# D3Ertd751e – UPF0462 protein C4orf33 homolog in Mus musculus

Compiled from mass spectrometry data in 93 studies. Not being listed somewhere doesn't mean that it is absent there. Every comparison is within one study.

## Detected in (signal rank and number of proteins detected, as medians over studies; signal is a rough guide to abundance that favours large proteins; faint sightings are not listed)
* adipose tissue; #940 of 6500 (1 study)
* left ventricle; #2300 of 4900 (4 studies, 1400 to 2800)
* epididymal white adipose tissue; #2800 of 6700 (2 studies, 2700 to 2900)
* right ventricle; #2400 of 4900 (3 studies, 1700 to 2900)
* cerebrospinal fluid; #1900 of 2800 (1 study)
* pancreatic islets; #3400 of 8400 (3 studies, 3300 to 4700)
* kidney; #3200 of 7300 (4 studies, 2400 to 7200)
* hypothalamus; #3100 of 6700 (4 studies, 2700 to 3700)
* heart; #2700 of 5200 (8 studies, middle half 2500 to 3000)
* nucleus accumbens; #2800 of 5400 (1 study)
* gastrocnemius muscle; #2700 of 4700 (2 studies, 2600 to 2800)
* stomach; #3500 of 7700 (1 study)
* heart left ventricle; #2600 of 4200 (1 study)
* sciatic nerve; #3200 of 6400 (3 studies, 2500 to 4400)
* right atrium; #3000 of 5500 (1 study)
* left atrium; #3000 of 5500 (1 study)
* gonadal adipose tissue; #3400 of 6400 (1 study)
* spinal cord; #3100 of 5400 (2 studies, 2200 to 4100)
* subcutaneous adipose tissue; #3400 of 6200 (2 studies, 1300 to 5500)
* thalamus; #4100 of 8800 (1 study)
* forebrain; #3900 of 7600 (1 study)
* brown adipose tissue; #3300 of 5300 (2 studies, 3000 to 3600)
* subcutaneous white adipose tissue; #3500 of 6100 (3 studies, 2900 to 4500)
* cerebellum; #3600 of 6000 (3 studies, 2800 to 4100)
* visceral adipose tissue; #3700 of 6300 (2 studies, 1900 to 5500)
* brain; #3900 of 6700 (9 studies, middle half 3400 to 4500)
* microglia; #4000 of 7000 (3 studies, 3700 to 4900)
* astrocytes; #4000 of 6800 (2 studies, 3900 to 4100)
* immortalized bone marrow-derived macrophages; #3900 of 6300 (1 study)
* liver; #4200 of 7100 (12 studies, middle half 3800 to 4800)
* ovary; #4500 of 7900 (1 study)
* MIN6 cells; #4700 of 8300 (1 study)
* lung; #4900 of 8800 (2 studies, 4700 to 5100)
* spinal cord stem cell cultures; #4600 of 7700 (1 study)
* dorsal root ganglion; #5000 of 8800 (2 studies, 4500 to 5500)
* cerebral cortex; #4400 of 6800 (3 studies, 3200 to 5600)
* large intestine; #4600 of 7300 (1 study)
* retina; #4800 of 7700 (1 study)
* hippocampus; #4800 of 7300 (5 studies, 2700 to 5700)
* testis; #5000 of 7800 (2 studies, 4800 to 5300)
* colon; #5400 of 8800 (1 study)
* podocytes; #5200 of 7400 (1 study)
* cortical neurons; #6000 of 8600 (1 study)
* glomeruli; #6500 of 9700 (1 study)

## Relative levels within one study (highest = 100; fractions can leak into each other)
* heart 100, brain 57, gonadal adipose tissue 51, subcutaneous white adipose tissue 51, down to lung 25
* fractions of neural stem cells: cytosol 100, whole 45, nucleus 13

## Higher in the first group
* high-fat diet-induced obesity vs chow-fed control, in inguinal white adipose tissue of adult male C57BL/6J mice: 1.5-fold (n=5)
* 14-week-old vs 4-week-old females, in sciatic nerve of C57BL/6J mice: 1.9-fold (n=3)

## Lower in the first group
* LPS and IL-4 (24 h) vs naive, in CD19+ B cells sorted from lymph nodes of adult C57BL/6 mice: 2.3-fold (n=3)
* anti-CD40 + IL-4 (40 h) vs naive, in B cells purified from lymph nodes of adult C57BL/6 mice: 1.8-fold (n=3)
* anti-IgM (40 h) vs naive, in B cells purified from lymph nodes of adult C57BL/6 mice: 1.5-fold (n=3)
* anti-IgM + anti-CD40 (40 h) vs naive, in B cells purified from lymph nodes of adult C57BL/6 mice: 1.6-fold (n=3)
* anti-IgM + anti-CD40 + IL-4 (40 h) vs naive, in B cells purified from lymph nodes of adult C57BL/6 mice: 2.5-fold (n=3)
* anti-IgM + IL-4 (40 h) vs naive, in B cells purified from lymph nodes of adult C57BL/6 mice: 1.8-fold (n=3)
* CD3/CD28 activation for 24 h vs non-stimulated, empty vector, in primary CD4+ T cells from mice transduced with an empty vector: 1.9-fold (n=4)
* 6-AN/Cys@ZIF-8 (24 h) vs untreated, in mouse Hepa1-6 hepatoma cells: quantified only in control (n=4)
* CMTR1 conditional knockout (Emx1-Cre) vs wild type, in hippocampus of 10-week-old male mice: 1.4-fold (n=4)
* wild-type Citrobacter rodentium infection vs uninfected, in intestinal epithelial cells isolated from the colon of mice: 2.7-fold (n=2)
* APP NL-G-F knock-in vs wild type, 12 months old, in CD11b-positive microglia isolated from cerebrum of mice: 1.8-fold (n=3)
* Pkp2 conditional knockout vs control, in right ventricle of mice: 1.7-fold (n=5)

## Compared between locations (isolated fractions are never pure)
* dorsal spinal cord vs dorsal root ganglia, in Mus musculus: 1.8-fold higher (n=6)
* nucleus vs cytosol, in mouse neural stem cells: 7.6-fold lower (n=4)

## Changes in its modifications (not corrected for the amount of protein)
* S44 phosphorylation (Q8BGN2): pilocarpine-induced status epilepticus vs mock treatment, both 24 h after, diazepam given to both, in hippocampus of adult male C57BL/6N mice: 1.3-fold higher (n=4)